Title: PPP4R3B (SMK-1 domain-containing protein), Gallus gallus

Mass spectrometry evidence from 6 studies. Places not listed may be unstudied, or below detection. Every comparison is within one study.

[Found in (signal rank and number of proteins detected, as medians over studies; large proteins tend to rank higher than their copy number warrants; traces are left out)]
midbrain — rank 1200 of 5800 (1 study)
DT40 cells — rank 2500 of 5100 (2 studies, 2100 to 3000)
chondrogenic micromass culture — rank 3000 of 5900 (1 study)
bursa of Fabricius (Gallus gallus with Reticuloendotheliosis virus) — rank 3700 of 5600 (1 study)

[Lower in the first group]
day 15 vs day 1 of chondrogenic culture, in chondrogenic micromass cultures from chicken embryonic limb bud chondroprogenitor cells: 3.3× (n=3)
day 6 vs day 1 of chondrogenic culture, in chondrogenic micromass cultures from chicken embryonic limb bud chondroprogenitor cells: 2.1× (n=3)

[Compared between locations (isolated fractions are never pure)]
migrasomes (trypsin) vs cell body, in Gallus gallus embryo cells: 1.7× higher (n=2)